hisQ, Histidine / lysine / arginine / ornithine ABC transporter-permease subunit, Pseudomonas putida

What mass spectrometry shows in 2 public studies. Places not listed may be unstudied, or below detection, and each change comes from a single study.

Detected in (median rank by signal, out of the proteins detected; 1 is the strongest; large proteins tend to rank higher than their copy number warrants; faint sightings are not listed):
* cultured cells  #1900 of 3700 (1 study)

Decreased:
* Pseudomonas putida KT2440 strain HGL0500 cultured in M9 glucose medium; isoprenol vs no isoprenol: quantified only in 0500 no isoprenol (n=3)
* Pseudomonas putida KT2440 cells; 50 uM PQQ vs DMSO, start-phase culture: 1.6-fold (n=4)